## Indolepyruvate decarboxylase, putative (SAOUHSC_00153), Staphylococcus aureus

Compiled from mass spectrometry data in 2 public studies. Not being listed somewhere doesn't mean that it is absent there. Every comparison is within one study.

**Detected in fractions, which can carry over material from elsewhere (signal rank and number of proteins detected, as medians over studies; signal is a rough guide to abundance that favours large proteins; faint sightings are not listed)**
cultured cells, cell surface; #140 of 750 (1 study)
cultured cells, culture medium; #180 of 620 (1 study)

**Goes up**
Staphylococcus aureus USA300 JE2 strains grown in Mueller-Hinton broth | monensin-resistant mutant 2 vs susceptible parent strain | 1.8-fold (n=2)
Staphylococcus aureus USA300 JE2 strains grown in Mueller-Hinton broth | monensin-resistant mutant 4 vs susceptible parent strain | 1.6-fold (n=2)